## Saccharomyces cerevisiae DAT1 Oligo(A)/oligo(T)-binding protein

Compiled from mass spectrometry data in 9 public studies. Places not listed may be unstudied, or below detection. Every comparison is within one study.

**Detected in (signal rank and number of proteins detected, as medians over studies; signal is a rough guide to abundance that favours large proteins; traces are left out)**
cultured cells  #2600 of 4100 (6 studies, 950 to 3500)

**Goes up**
2 h recovery vs YPE growth, wild type, in Saccharomyces cerevisiae cells: 1.9× (n=3)

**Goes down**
tunicamycin (4 h) vs untreated, in wild-type Saccharomyces cerevisiae cells grown in SCD medium: quantified only in WT untreated (n=4)
Zeocin vs untreated, in wild-type cells, in chromatin fraction of alpha-factor G1-arrested Saccharomyces cerevisiae cells: 1.3× (n=3)